FECH, Ferrochelatase, mitochondrial, Bos taurus [P22600]

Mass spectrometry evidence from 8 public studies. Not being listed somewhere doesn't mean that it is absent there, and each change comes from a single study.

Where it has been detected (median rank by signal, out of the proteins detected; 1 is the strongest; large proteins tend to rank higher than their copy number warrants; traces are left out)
  granulosa cells: no. 710 of 4100 (1 study)
  anterior pituitary: no. 690 of 3800 (1 study)
  kidney: no. 820 of 5200 (1 study)
  liver: no. 370 of 720 (1 study)
  arcuate nucleus: no. 1600 of 4300 (1 study)
  testis: no. 1800 of 4400 (1 study)
  myoblasts: no. 2700 of 4800 (1 study)

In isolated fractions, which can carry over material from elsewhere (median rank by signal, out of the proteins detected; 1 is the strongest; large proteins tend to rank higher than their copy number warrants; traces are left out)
  heart, mitochondria: no. 340 of 3500 (1 study)

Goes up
  primary bovine myoblast lines derived from skeletal muscle and expanded in culture | conventional differentiation medium vs undifferentiated myoblasts in myoblast medium | 1.6-fold (n=2)